## Caenorhabditis elegans rle-1 (Regulation of longevity by E3 ubiquitin-protein ligase) [O45962]

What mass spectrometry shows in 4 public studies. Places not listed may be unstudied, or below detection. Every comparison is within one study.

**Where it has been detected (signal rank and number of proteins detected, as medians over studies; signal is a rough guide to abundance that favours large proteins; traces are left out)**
whole organism  #2400 of 4000 (2 studies, 1600 to 3100)
whole animal  #3700 of 6000 (1 study)

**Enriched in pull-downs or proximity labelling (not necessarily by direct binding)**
oligo(dT) pull-downs from young adult wild-type Caenorhabditis elegans worms | UV-crosslinked vs non-crosslinked oligo(dT) capture, wild type | 22x (n=2)
oligo(dT) pull-downs from young adult vhl-1(ok161) mutant Caenorhabditis elegans worms | UV-crosslinked vs non-crosslinked oligo(dT) capture, vhl-1(ok161) mutant | 16x (n=2)